== SAFB – Scaffold attachment factor B, Felis catus ==

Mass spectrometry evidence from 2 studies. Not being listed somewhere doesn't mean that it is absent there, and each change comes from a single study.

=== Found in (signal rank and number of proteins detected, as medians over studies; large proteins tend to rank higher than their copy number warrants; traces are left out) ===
renal medulla: rank 910 of 2400 (1 study)
renal cortex: rank 1100 of 2600 (1 study)
oocytes: rank 1900 of 3200 (1 study)